RIC2 (Ras-related protein RIC2) in Oryza sativa

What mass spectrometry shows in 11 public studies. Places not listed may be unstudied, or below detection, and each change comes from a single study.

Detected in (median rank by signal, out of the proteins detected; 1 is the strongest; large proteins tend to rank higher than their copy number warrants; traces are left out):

- seed; #480 of 6000 (1 study)
- leaf; #630 of 6800 (6 studies, 310 to 3900)
- seedling; #580 of 4200 (1 study)
- shoot; #930 of 4300 (1 study)
- shoot (Oryza sativa with Rhizoctonia solani); #1100 of 4300 (1 study)
- cultured cells; #820 of 1900 (1 study)
- anther; #900 of 1700 (1 study)

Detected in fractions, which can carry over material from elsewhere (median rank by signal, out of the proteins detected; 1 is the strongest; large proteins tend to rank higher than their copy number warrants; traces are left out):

- leaf sheath, plasma membrane; #86 of 1900 (1 study)
- etiolated seedling, plasma membrane; #95 of 1500 (1 study)
- leaf, plasma membrane; #150 of 2000 (1 study)
- shoot, extracellular vesicles (Oryza sativa with Rhizoctonia solani); #830 of 3300 (1 study)
- shoot, extracellular vesicles; #1000 of 3900 (1 study)

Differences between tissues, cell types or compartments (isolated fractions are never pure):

- seed vs leaf, in Oryza sativa: 2.5x higher (n=3)